Title: THO7B (THO complex subunit 7B) in Arabidopsis thaliana

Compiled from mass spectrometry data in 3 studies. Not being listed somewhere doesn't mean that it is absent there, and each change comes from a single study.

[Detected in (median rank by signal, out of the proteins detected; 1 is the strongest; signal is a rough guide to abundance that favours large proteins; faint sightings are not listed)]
whole plant; #3200 of 10000 (1 study)
seed; #4700 of 7800 (1 study)

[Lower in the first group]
nitrogen starvation vs control with nitrogen, in atg7 knockout — Arabidopsis thaliana plants — 1.6x (n=4)
nitrogen starvation vs control with nitrogen, in atg8 nine-gene mutant — Arabidopsis thaliana plants — 2.2x (n=4)